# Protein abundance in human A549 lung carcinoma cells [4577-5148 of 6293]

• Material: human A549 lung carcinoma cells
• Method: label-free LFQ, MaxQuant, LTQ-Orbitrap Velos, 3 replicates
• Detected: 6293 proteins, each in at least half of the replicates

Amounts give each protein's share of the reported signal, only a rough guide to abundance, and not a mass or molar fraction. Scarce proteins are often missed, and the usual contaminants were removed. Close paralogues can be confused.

4577. MTAP — 8.7 ppm
4578. KTI12 — 8.7 ppm, found in 2 of 3
4579. CAPN5 — 8.7 ppm
4580. ERBB2 — 8.7 ppm
4581. RMND5A — 8.6 ppm
4582. EMC9 — 8.6 ppm, found in 2 of 3
4583. IRS1 — 8.6 ppm
4584. MED27 — 8.6 ppm
4585. DCTN5 — 8.6 ppm
4586. CAMK1D — 8.6 ppm, found in 2 of 3
4587. PLCD3 — 8.6 ppm
4588. ABCD1 — 8.6 ppm
4589. GINS2 — 8.6 ppm, found in 2 of 3
4590. MST1R — 8.6 ppm, found in 2 of 3
4591. STK3 — 8.6 ppm
4592. GLIPR1 — 8.5 ppm
4593. MIF4GD — 8.5 ppm
4594. ARHGAP21 — 8.5 ppm, found in 2 of 3
4595. MED24 — 8.5 ppm
4596. TAF9 — 8.5 ppm, found in 2 of 3
4597. AGRN — 8.5 ppm
4598. PECR — 8.5 ppm
4599. FAM98C — 8.5 ppm
4600. PCYOX1L — 8.5 ppm
4601. IFT22 — 8.5 ppm
4602. SIRT5 — 8.5 ppm
4603. MAPK13 — 8.5 ppm, found in 2 of 3
4604. CBX4 — 8.5 ppm
4605. GOLM1 — 8.5 ppm
4606. ARID2 — 8.4 ppm
4607. LRRC20 — 8.4 ppm
4608. GOLGA1 — 8.4 ppm
4609. COL18A1 — 8.4 ppm
4610. B3GAT3 — 8.4 ppm
4611. TRMT61B — 8.4 ppm
4612. MACROD1 — 8.4 ppm
4613. HPS5 — 8.4 ppm, found in 2 of 3
4614. CDK9 — 8.4 ppm
4615. ANPEP — 8.4 ppm
4616. HPS6 — 8.4 ppm
4617. SEPTIN3 — 8.4 ppm, found in 2 of 3
4618. GULP1 — 8.3 ppm
4619. IFT172 — 8.3 ppm
4620. PBX1 — 8.3 ppm, found in 2 of 3
4621. NAT1 — 8.3 ppm, found in 2 of 3
4622. XPA — 8.3 ppm, found in 2 of 3
4623. POLE3 — 8.3 ppm
4624. CD47 — 8.3 ppm
4625. LZTFL1 — 8.3 ppm
4626. FPGT — 8.3 ppm
4627. MGAT1 — 8.3 ppm, found in 2 of 3
4628. CCNL1 — 8.3 ppm
4629. RC3H1 — 8.3 ppm, found in 2 of 3
4630. DIS3L — 8.2 ppm
4631. DERL2 — 8.2 ppm, found in 2 of 3
4632. DENND10/DENND10P1 — 8.2 ppm
4633. RMC1 — 8.2 ppm
4634. LOXL2 — 8.2 ppm
4635. AIDA — 8.2 ppm
4636. NUMBL — 8.2 ppm
4637. HYDIN — 8.2 ppm, found in 2 of 3
4638. HIF1AN — 8.2 ppm
4639. TTC13 — 8.2 ppm
4640. SLC39A10 — 8.2 ppm
4641. UTP23 — 8.1 ppm, found in 2 of 3
4642. ARID4A — 8.1 ppm
4643. TNS1 — 8.1 ppm
4644. SNX24 — 8.1 ppm
4645. ZFAND1 — 8.1 ppm, found in 2 of 3
4646. PHC2 — 8.1 ppm
4647. PRAME — 8.1 ppm
4648. PLEKHA7 — 8.1 ppm
4649. PIP5K1A — 8.1 ppm
4650. CHTF18 — 8.1 ppm
4651. PRKD2 — 8.1 ppm
4652. VPS26C — 8.1 ppm
4653. CHEK2 — 8 ppm
4654. TBC1D10B — 8 ppm, found in 2 of 3
4655. NDUFA7 — 8 ppm
4656. EHMT1 — 8 ppm
4657. USP25 — 8 ppm
4658. SPC25 — 8 ppm
4659. LPCAT4 — 8 ppm, found in 2 of 3
4660. RCE1 — 8 ppm, found in 2 of 3
4661. BIRC2 — 8 ppm
4662. CYBC1 — 8 ppm, found in 2 of 3
4663. KIAA2013 — 8 ppm
4664. CTNNAL1 — 8 ppm
4665. RRM2B — 8 ppm, found in 2 of 3
4666. SURF1 — 8 ppm
4667. CDR2 — 8 ppm
4668. KIFC1 — 7.9 ppm
4669. MRPL43 — 7.9 ppm
4670. FSAF1 — 7.9 ppm
4671. LRSAM1 — 7.9 ppm
4672. GPT2 — 7.9 ppm
4673. C1GALT1C1 — 7.9 ppm
4674. SAP30BP — 7.9 ppm
4675. WDR41 — 7.9 ppm
4676. ATG2B — 7.9 ppm
4677. C17orf75 — 7.9 ppm
4678. ZBTB7A — 7.9 ppm
4679. MAN1A2 — 7.9 ppm
4680. PDCD2 — 7.8 ppm, found in 2 of 3
4681. RAD51C — 7.8 ppm
4682. C3orf33 — 7.8 ppm
4683. RAB3D — 7.8 ppm, found in 2 of 3
4684. HMGCL — 7.8 ppm
4685. PARP2 — 7.8 ppm
4686. TRAPPC11 — 7.8 ppm
4687. DMAC2L — 7.8 ppm
4688. ACTR5 — 7.8 ppm
4689. FBXO7 — 7.8 ppm, found in 2 of 3
4690. SPG11 — 7.8 ppm
4691. HMGXB4 — 7.8 ppm
4692. NEDD1 — 7.8 ppm
4693. ZNF644 — 7.8 ppm
4694. NRM — 7.8 ppm
4695. UBQLN4 — 7.8 ppm
4696. IBTK — 7.8 ppm
4697. FAIM — 7.7 ppm
4698. ZNF106 — 7.7 ppm
4699. PAK1 — 7.7 ppm
4700. HSF1 — 7.7 ppm
4701. MTX3 — 7.7 ppm
4702. NOP10 — 7.7 ppm, found in 2 of 3
4703. INTS15 — 7.7 ppm, found in 2 of 3
4704. CSGALNACT1 — 7.7 ppm, found in 2 of 3
4705. PTS — 7.7 ppm
4706. TMEM30A — 7.7 ppm
4707. ACTR8 — 7.7 ppm, found in 2 of 3
4708. TENT4B — 7.7 ppm
4709. ANKRD52 — 7.7 ppm, found in 2 of 3
4710. DUSP11 — 7.6 ppm
4711. COG8 — 7.6 ppm
4712. ITFG1 — 7.6 ppm
4713. RMDN3 — 7.6 ppm
4714. SHPK — 7.6 ppm
4715. AVEN — 7.6 ppm
4716. ALG11 — 7.6 ppm, found in 2 of 3
4717. LZTR1 — 7.6 ppm, found in 2 of 3
4718. BLTP2 — 7.6 ppm
4719. PIGG — 7.6 ppm
4720. AMIGO2 — 7.6 ppm, found in 2 of 3
4721. TSEN15 — 7.6 ppm
4722. XXYLT1 — 7.6 ppm
4723. POGLUT3 — 7.5 ppm
4724. BLTP3A — 7.5 ppm
4725. UXS1 — 7.5 ppm, found in 2 of 3
4726. ZGPAT — 7.5 ppm
4727. STEEP1 — 7.5 ppm
4728. RPL22L1 — 7.5 ppm
4729. NMT2 — 7.5 ppm
4730. MOCOS — 7.5 ppm
4731. GSPT2 — 7.5 ppm
4732. C11orf68 — 7.5 ppm
4733. SELENOO — 7.5 ppm
4734. TLCD4 — 7.4 ppm, found in 2 of 3
4735. TSC22D4 — 7.4 ppm
4736. ANAPC10 — 7.4 ppm, found in 2 of 3
4737. SNIP1 — 7.4 ppm, found in 2 of 3
4738. NCK2 — 7.4 ppm
4739. SRCIN1 — 7.4 ppm, found in 2 of 3
4740. ABL1 — 7.4 ppm
4741. USP13 — 7.4 ppm
4742. SUPT7L — 7.4 ppm
4743. MIOS — 7.4 ppm, found in 2 of 3
4744. TEX2 — 7.4 ppm
4745. PMF1 — 7.4 ppm
4746. IL6ST — 7.3 ppm
4747. COMMD7 — 7.3 ppm, found in 2 of 3
4748. NOL7 — 7.3 ppm, found in 2 of 3
4749. MORC4 — 7.3 ppm
4750. ARHGEF40 — 7.3 ppm, found in 2 of 3
4751. SPAG7 — 7.3 ppm
4752. FNBP1 — 7.3 ppm
4753. PDXP — 7.3 ppm, found in 2 of 3
4754. NFYA — 7.3 ppm, found in 2 of 3
4755. ZMIZ1 — 7.3 ppm
4756. NEDD4L — 7.3 ppm
4757. WASHC3 — 7.3 ppm, found in 2 of 3
4758. BCKDK — 7.3 ppm
4759. TLN2 — 7.3 ppm
4760. LRCH3 — 7.3 ppm, found in 2 of 3
4761. CMC1 — 7.3 ppm, found in 2 of 3
4762. CSGALNACT2 — 7.2 ppm, found in 2 of 3
4763. KIRREL1 — 7.2 ppm
4764. CLASRP — 7.2 ppm, found in 2 of 3
4765. HEATR3 — 7.2 ppm
4766. CHD7 — 7.2 ppm
4767. KSR1 — 7.2 ppm, found in 2 of 3
4768. SIPA1L1 — 7.2 ppm
4769. TDRKH — 7.2 ppm, found in 2 of 3
4770. NDUFA4L2 — 7.2 ppm, found in 2 of 3
4771. ZYG11B — 7.2 ppm
4772. TMEM161B — 7.2 ppm
4773. IQSEC1 — 7.2 ppm
4774. TMEM109 — 7.2 ppm, found in 2 of 3
4775. ATP11B — 7.2 ppm
4776. SKA1 — 7.2 ppm
4777. TUFT1 — 7.2 ppm
4778. PHF10 — 7.1 ppm
4779. LRRC8E — 7.1 ppm
4780. UEVLD — 7.1 ppm
4781. THEM4 — 7.1 ppm
4782. SMG5 — 7.1 ppm
4783. CREG1 — 7.1 ppm, found in 2 of 3
4784. ARPIN — 7.1 ppm
4785. UQCC4 — 7.1 ppm, found in 2 of 3
4786. ASRGL1 — 7.1 ppm
4787. DNAJC16 — 7.1 ppm
4788. SIRT2 — 7.1 ppm
4789. MLKL — 7 ppm, found in 2 of 3
4790. ZHX1 — 7 ppm, found in 2 of 3
4791. SAP130 — 7 ppm
4792. SDHD — 7 ppm, found in 2 of 3
4793. ISCA2 — 7 ppm
4794. WIZ — 7 ppm
4795. RPIA — 7 ppm
4796. DMAC2 — 7 ppm
4797. CEP85 — 7 ppm, found in 2 of 3
4798. RPAP1 — 7 ppm
4799. WIPI2 — 7 ppm
4800. MACO1 — 7 ppm, found in 2 of 3
4801. GTF2H4 — 7 ppm, found in 2 of 3
4802. GSDMD — 7 ppm
4803. ACOT13 — 7 ppm
4804. TRAPPC1 — 7 ppm
4805. RMND1 — 7 ppm
4806. TOPBP1 — 6.9 ppm
4807. SDF2 — 6.9 ppm
4808. ATP11A — 6.9 ppm
4809. PAQR5 — 6.9 ppm, found in 2 of 3
4810. CDK13 — 6.9 ppm
4811. DNAJC17 — 6.9 ppm
4812. MTARC2 — 6.9 ppm
4813. MPC2 — 6.9 ppm, found in 2 of 3
4814. RILPL1 — 6.9 ppm, found in 2 of 3
4815. P3H2 — 6.9 ppm
4816. PPL — 6.9 ppm
4817. CENPK — 6.9 ppm, found in 2 of 3
4818. NISCH — 6.9 ppm
4819. BCOR — 6.9 ppm
4820. TPBG — 6.9 ppm, found in 2 of 3
4821. LRIF1 — 6.9 ppm
4822. ARMC1 — 6.8 ppm, found in 2 of 3
4823. PTK2B — 6.8 ppm
4824. KHNYN — 6.8 ppm, found in 2 of 3
4825. C1orf50 — 6.8 ppm, found in 2 of 3
4826. RPP38 — 6.8 ppm
4827. P4HTM — 6.8 ppm
4828. SNX15 — 6.8 ppm
4829. WDR89 — 6.8 ppm
4830. PTEN — 6.8 ppm
4831. AP3S1 — 6.8 ppm, found in 2 of 3
4832. INPP5D — 6.8 ppm, found in 2 of 3
4833. ENO3 — 6.8 ppm
4834. TMEM126A — 6.8 ppm
4835. GCA — 6.8 ppm, found in 2 of 3
4836. POFUT2 — 6.8 ppm
4837. LPIN1 — 6.8 ppm
4838. CXorf38 — 6.8 ppm, found in 2 of 3
4839. NDUFAF6 — 6.8 ppm
4840. MAGI1 — 6.8 ppm
4841. GGPS1 — 6.8 ppm
4842. KAT2A — 6.7 ppm, found in 2 of 3
4843. CYP2S1 — 6.7 ppm, found in 2 of 3
4844. MRPL32 — 6.7 ppm
4845. ANKS1A — 6.7 ppm
4846. MICAL1 — 6.7 ppm
4847. EPG5 — 6.7 ppm
4848. ELMO1 — 6.7 ppm
4849. C8orf33 — 6.7 ppm
4850. HDAC3 — 6.7 ppm
4851. RAB11FIP1 — 6.7 ppm
4852. SLC26A2 — 6.7 ppm, found in 2 of 3
4853. SMARCAL1 — 6.7 ppm
4854. PSMB8 — 6.7 ppm
4855. AP1G2 — 6.7 ppm
4856. ANK1 — 6.7 ppm
4857. TGFB2 — 6.7 ppm, found in 2 of 3
4858. NPRL3 — 6.6 ppm
4859. RP2 — 6.6 ppm, found in 2 of 3
4860. VPS37B — 6.6 ppm, found in 2 of 3
4861. REXO4 — 6.6 ppm
4862. PTER — 6.6 ppm
4863. TCF20 — 6.6 ppm
4864. CDC25B — 6.6 ppm, found in 2 of 3
4865. USP33 — 6.6 ppm, found in 2 of 3
4866. MIS12 — 6.6 ppm, found in 2 of 3
4867. AMFR — 6.6 ppm
4868. TRAPPC9 — 6.6 ppm
4869. STBD1 — 6.6 ppm
4870. NECAP1 — 6.6 ppm, found in 2 of 3
4871. LAMTOR3 — 6.6 ppm
4872. PIK3C2B — 6.6 ppm, found in 2 of 3
4873. NFAT5 — 6.6 ppm, found in 2 of 3
4874. PHYH — 6.5 ppm, found in 2 of 3
4875. SLC30A5 — 6.5 ppm
4876. FZD6 — 6.5 ppm
4877. JMJD1C — 6.5 ppm
4878. BSDC1 — 6.5 ppm, found in 2 of 3
4879. MGMT — 6.5 ppm
4880. SRR — 6.5 ppm
4881. TXNDC15 — 6.5 ppm, found in 2 of 3
4882. CDK5RAP1 — 6.5 ppm, found in 2 of 3
4883. RNASEH1 — 6.5 ppm, found in 2 of 3
4884. TTI2 — 6.5 ppm, found in 2 of 3
4885. LPCAT2 — 6.5 ppm
4886. HJURP — 6.4 ppm
4887. CTDP1 — 6.4 ppm
4888. SLC25A17 — 6.4 ppm, found in 2 of 3
4889. CXADR — 6.4 ppm
4890. DYRK1A — 6.4 ppm, found in 2 of 3
4891. SLC67A1 — 6.4 ppm
4892. STX3 — 6.4 ppm
4893. RABGAP1L — 6.4 ppm
4894. RNF214 — 6.4 ppm
4895. MARCHF6 — 6.4 ppm, found in 2 of 3
4896. SNX33 — 6.4 ppm
4897. HDAC4 — 6.4 ppm, found in 2 of 3
4898. CLIP2 — 6.4 ppm, found in 2 of 3
4899. FAM83G — 6.4 ppm, found in 2 of 3
4900. PPFIBP2 — 6.4 ppm
4901. POLR3F — 6.4 ppm
4902. MAP3K4 — 6.4 ppm, found in 2 of 3
4903. KCTD12 — 6.4 ppm
4904. RPAP2 — 6.4 ppm, found in 2 of 3
4905. RAP1A — 6.4 ppm
4906. TGFB1 — 6.3 ppm, found in 2 of 3
4907. DHX40 — 6.3 ppm, found in 2 of 3
4908. RPAIN — 6.3 ppm, found in 2 of 3
4909. WFS1 — 6.3 ppm
4910. METTL15 — 6.3 ppm, found in 2 of 3
4911. FANCA — 6.3 ppm
4912. ADGRG6 — 6.3 ppm
4913. CENPH — 6.3 ppm
4914. GATAD1 — 6.3 ppm, found in 2 of 3
4915. ECD — 6.3 ppm, found in 2 of 3
4916. HECTD4 — 6.3 ppm
4917. SHQ1 — 6.3 ppm
4918. CTH — 6.3 ppm
4919. TAF4 — 6.3 ppm, found in 2 of 3
4920. RNF25 — 6.2 ppm
4921. SPAG1 — 6.2 ppm, found in 2 of 3
4922. PHAF1 — 6.2 ppm
4923. DNAL1 — 6.2 ppm, found in 2 of 3
4924. PTP4A1 — 6.2 ppm, found in 2 of 3
4925. DPH6 — 6.2 ppm
4926. EIPR1 — 6.2 ppm, found in 2 of 3
4927. INTS5 — 6.2 ppm
4928. ORC1 — 6.2 ppm
4929. SCAF1 — 6.2 ppm, found in 2 of 3
4930. STXBP5 — 6.2 ppm, found in 2 of 3
4931. SLC38A10 — 6.2 ppm
4932. SLC23A2 — 6.2 ppm, found in 2 of 3
4933. RNF31 — 6.2 ppm, found in 2 of 3
4934. AP1S3 — 6.2 ppm, found in 2 of 3
4935. STX7 — 6.2 ppm
4936. PRKAA2 — 6.2 ppm
4937. HSDL1 — 6.2 ppm
4938. CAMK1 — 6.2 ppm
4939. DOCK6 — 6.2 ppm
4940. TUT4 — 6.2 ppm, found in 2 of 3
4941. TSEN54 — 6.2 ppm
4942. TMUB2 — 6.1 ppm, found in 2 of 3
4943. OTUD4 — 6.1 ppm
4944. GSTM1 — 6.1 ppm
4945. ABCB1 — 6.1 ppm, found in 2 of 3
4946. ECE2 — 6.1 ppm, found in 2 of 3
4947. TBCC — 6.1 ppm
4948. EIF4ENIF1 — 6.1 ppm
4949. NMNAT1 — 6.1 ppm
4950. SSH3 — 6.1 ppm
4951. NAA40 — 6.1 ppm, found in 2 of 3
4952. SUDS3 — 6.1 ppm, found in 2 of 3
4953. TTC33 — 6.1 ppm, found in 2 of 3
4954. MOB2 — 6.1 ppm, found in 2 of 3
4955. SPPL2A — 6.1 ppm, found in 2 of 3
4956. ACBD6 — 6.1 ppm
4957. CHDH — 6.1 ppm
4958. MAGED1 — 6 ppm
4959. CYTH1 — 6 ppm, found in 2 of 3
4960. RHOB — 6 ppm
4961. TTC21B — 6 ppm
4962. DHRS4 — 6 ppm, found in 2 of 3
4963. FAM83D — 6 ppm
4964. ANXA13 — 6 ppm, found in 2 of 3
4965. POLB — 6 ppm
4966. CCDC43 — 6 ppm
4967. RRAGA — 6 ppm, found in 2 of 3
4968. PPP3R1 — 6 ppm, found in 2 of 3
4969. GATAD2B — 6 ppm
4970. PDP1 — 6 ppm
4971. TIMM8B — 5.9 ppm
4972. ARB2A — 5.9 ppm, found in 2 of 3
4973. RFX1 — 5.9 ppm
4974. ORF1 — 5.9 ppm, found in 2 of 3
4975. CPEB4 — 5.9 ppm, found in 2 of 3
4976. SNAPIN — 5.9 ppm
4977. UPRT — 5.9 ppm, found in 2 of 3
4978. RAB43 — 5.9 ppm, found in 2 of 3
4979. HDAC8 — 5.9 ppm
4980. MECP2 — 5.9 ppm
4981. DNMT3A — 5.9 ppm
4982. TTF2 — 5.9 ppm
4983. NOVA2 — 5.9 ppm, found in 2 of 3
4984. VMP1 — 5.9 ppm
4985. YRDC — 5.9 ppm, found in 2 of 3
4986. PAAF1 — 5.8 ppm
4987. ARRB1 — 5.8 ppm
4988. NEBL — 5.8 ppm
4989. CLEC16A — 5.8 ppm, found in 2 of 3
4990. TMEM50A — 5.8 ppm
4991. PAN2 — 5.8 ppm
4992. IFT140 — 5.8 ppm, found in 2 of 3
4993. ZFP91 — 5.8 ppm
4994. MAP4K3 — 5.8 ppm
4995. ZNF512B — 5.8 ppm
4996. TTC17 — 5.8 ppm
4997. MARK3 — 5.8 ppm
4998. SRSF4 — 5.8 ppm
4999. TMEM223 — 5.8 ppm
5000. CHMP1A — 5.8 ppm, found in 2 of 3
5001. STAP2 — 5.8 ppm, found in 2 of 3
5002. ALG3 — 5.8 ppm, found in 2 of 3
5003. POLE2 — 5.7 ppm
5004. MRPL18 — 5.7 ppm
5005. PLPP2 — 5.7 ppm, found in 2 of 3
5006. CARNMT1 — 5.7 ppm, found in 2 of 3
5007. FAM111B — 5.7 ppm, found in 2 of 3
5008. TMEM165 — 5.7 ppm
5009. TRIM27 — 5.7 ppm
5010. MYBL2 — 5.7 ppm, found in 2 of 3
5011. GFER — 5.7 ppm, found in 2 of 3
5012. DDX59 — 5.7 ppm
5013. P3H3 — 5.7 ppm, found in 2 of 3
5014. GTF2A1 — 5.7 ppm, found in 2 of 3
5015. MED16 — 5.7 ppm
5016. KDM6A — 5.7 ppm
5017. RAD17 — 5.7 ppm, found in 2 of 3
5018. SPATA20 — 5.7 ppm, found in 2 of 3
5019. SPRYD7 — 5.7 ppm
5020. GRN — 5.6 ppm
5021. SYNJ1 — 5.6 ppm, found in 2 of 3
5022. TOP3B — 5.6 ppm
5023. PRDM2 — 5.6 ppm, found in 2 of 3
5024. FHL3 — 5.6 ppm, found in 2 of 3
5025. B4DUE0 – Tetratricopeptide repeat protein 38 — 5.6 ppm
5026. MEA1 — 5.6 ppm, found in 2 of 3
5027. NHLRC3 — 5.6 ppm
5028. CNNM3 — 5.6 ppm
5029. PANX1 — 5.6 ppm
5030. NADSYN1 — 5.6 ppm, found in 2 of 3
5031. MLLT3 — 5.6 ppm, found in 2 of 3
5032. COMMD6 — 5.6 ppm
5033. ARSB — 5.6 ppm
5034. DDX60L — 5.6 ppm, found in 2 of 3
5035. CEP78 — 5.5 ppm, found in 2 of 3
5036. NOCT — 5.5 ppm, found in 2 of 3
5037. PHF8 — 5.5 ppm
5038. NRCAM — 5.5 ppm, found in 2 of 3
5039. ATXN3 — 5.5 ppm
5040. FADD — 5.5 ppm, found in 2 of 3
5041. MED19 — 5.5 ppm, found in 2 of 3
5042. MYO19 — 5.5 ppm, found in 2 of 3
5043. AP4B1 — 5.5 ppm, found in 2 of 3
5044. SGMS1 — 5.5 ppm, found in 2 of 3
5045. PARL — 5.5 ppm
5046. B3GALT6 — 5.5 ppm
5047. ZDHHC17 — 5.5 ppm, found in 2 of 3
5048. TOE1 — 5.5 ppm
5049. UBE2V2 — 5.5 ppm
5050. PSMG3 — 5.5 ppm, found in 2 of 3
5051. DAB2 — 5.5 ppm
5052. NPEPL1 — 5.5 ppm
5053. RNF113A — 5.4 ppm
5054. MND1 — 5.4 ppm, found in 2 of 3
5055. TTC9C — 5.4 ppm
5056. TRADD — 5.4 ppm
5057. MTMR14 — 5.4 ppm
5058. SMTN — 5.4 ppm
5059. ARHGEF10L — 5.4 ppm, found in 2 of 3
5060. MANEA — 5.4 ppm
5061. PLPP1 — 5.4 ppm, found in 2 of 3
5062. C9J0X9 — 5.4 ppm, found in 2 of 3
5063. IKBKB — 5.4 ppm
5064. YEATS2 — 5.4 ppm, found in 2 of 3
5065. MED20 — 5.4 ppm, found in 2 of 3
5066. AGO1 — 5.4 ppm
5067. ATP6V0A2 — 5.4 ppm
5068. RRN3 — 5.4 ppm
5069. KIAA0864 — 5.4 ppm, found in 2 of 3
5070. COMMD5 — 5.4 ppm, found in 2 of 3
5071. GGA3 — 5.4 ppm, found in 2 of 3
5072. MRRF — 5.4 ppm, found in 2 of 3
5073. VKORC1 — 5.4 ppm
5074. UBE2B — 5.4 ppm, found in 2 of 3
5075. PPP1R21 — 5.3 ppm
5076. ALG8 — 5.3 ppm
5077. EBAG9 — 5.3 ppm, found in 2 of 3
5078. PPP1R13L — 5.3 ppm
5079. KIF16B — 5.3 ppm
5080. AFF4 — 5.3 ppm
5081. TOM1 — 5.3 ppm
5082. PLPP3 — 5.3 ppm, found in 2 of 3
5083. ACYP2 — 5.3 ppm, found in 2 of 3
5084. MBTD1 — 5.3 ppm
5085. FAM193A — 5.3 ppm, found in 2 of 3
5086. MITD1 — 5.3 ppm, found in 2 of 3
5087. PPP1R2/PPP1R2B — 5.3 ppm
5088. MCRS1 — 5.3 ppm
5089. C19orf53 — 5.3 ppm
5090. HAUS8 — 5.2 ppm
5091. COA1 — 5.2 ppm, found in 2 of 3
5092. ARHGEF11 — 5.2 ppm
5093. PTBP2 — 5.2 ppm
5094. SLMAP — 5.2 ppm
5095. CGN — 5.2 ppm
5096. HCFC2 — 5.2 ppm
5097. KCTD10 — 5.2 ppm
5098. BPGM — 5.2 ppm, found in 2 of 3
5099. DPH1 — 5.2 ppm, found in 2 of 3
5100. MTERF4 — 5.2 ppm, found in 2 of 3
5101. DMXL1 — 5.2 ppm
5102. FKBP14 — 5.1 ppm
5103. VARS2 — 5.1 ppm
5104. RAP1GAP — 5.1 ppm
5105. MED17 — 5.1 ppm
5106. NUSAP1 — 5.1 ppm
5107. EDEM3 — 5.1 ppm
5108. LRP8 — 5.1 ppm
5109. TM2D3 — 5.1 ppm
5110. TRMU — 5.1 ppm
5111. SPART — 5.1 ppm
5112. HIRA — 5.1 ppm
5113. POGLUT2 — 5.1 ppm, found in 2 of 3
5114. TYK2 — 5.1 ppm
5115. ADD3 — 5.1 ppm
5116. NFKBIB — 5.1 ppm, found in 2 of 3
5117. PRDM10 — 5.1 ppm, found in 2 of 3
5118. SERPINE1 — 5.1 ppm
5119. VPS8 — 5.1 ppm
5120. PPP1CC — 5.1 ppm, found in 2 of 3
5121. EPB41L5 — 5.1 ppm
5122. RLIG1 — 5.1 ppm
5123. MMTAG2 — 5 ppm
5124. NSMCE2 — 5 ppm, found in 2 of 3
5125. FUNDC2 — 5 ppm, found in 2 of 3
5126. MAPRE3 — 5 ppm
5127. TMEM131 — 5 ppm, found in 2 of 3
5128. ACOT8 — 5 ppm
5129. CCDC137 — 5 ppm
5130. FTSJ1 — 5 ppm, found in 2 of 3
5131. GINS1 — 5 ppm, found in 2 of 3
5132. C8orf82 — 5 ppm
5133. BICD1 — 5 ppm
5134. STX12 — 5 ppm, found in 2 of 3
5135. CLDN2 — 5 ppm, found in 2 of 3
5136. CXXC1 — 5 ppm, found in 2 of 3
5137. ABCA3 — 5 ppm
5138. KIF13A — 5 ppm, found in 2 of 3
5139. TMT1B — 5 ppm
5140. DMD — 5 ppm
5141. CERS6 — 5 ppm, found in 2 of 3
5142. TANGO6 — 5 ppm
5143. CCNYL1 — 5 ppm, found in 2 of 3
5144. HDHD2 — 5 ppm, found in 2 of 3
5145. DESI1 — 5 ppm, found in 2 of 3
5146. TSPAN4 — 4.9 ppm, found in 2 of 3
5147. SLX9 — 4.9 ppm
5148. SLC2A3/SLC2A14 — 4.9 ppm